Title: Ring-exported protein 2 (PF3D7_0936000), Plasmodium falciparum

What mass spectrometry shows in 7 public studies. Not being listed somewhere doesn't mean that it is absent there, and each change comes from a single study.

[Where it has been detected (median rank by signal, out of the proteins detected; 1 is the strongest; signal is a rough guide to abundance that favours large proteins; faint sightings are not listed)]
- asexual blood stage (Plasmodium falciparum with Homo sapiens) | rank 220 of 5900 (1 study)
- gametocytes | rank 310 of 4300 (1 study)
- cultured cells | rank 300 of 3500 (3 studies, 210 to 300)
- cultured cells (Plasmodium falciparum with Homo sapiens) | rank 1200 of 2500 (1 study)

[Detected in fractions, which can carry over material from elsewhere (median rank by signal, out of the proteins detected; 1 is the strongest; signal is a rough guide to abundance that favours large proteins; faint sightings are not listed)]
- gametocytes, 45-60% sucrose fraction | rank 420 of 1700 (1 study)

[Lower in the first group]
- Plasmodium falciparum IGP2 gametocytes in cultured human red blood cells; DPL deletion vs wild type, day 6: 1.5-fold (n=4)

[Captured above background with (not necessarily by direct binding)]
- probe pull-downs from saponin-freed Plasmodium falciparum 3D7 blood-stage parasites; probe 1590 pull-down vs DMSO control: quantified only in probe 1590 (n=3)
- probe pull-downs from saponin-freed Plasmodium falciparum 3D7 blood-stage parasites; probe 1591 pull-down vs DMSO control: quantified only in probe 1591 (n=3)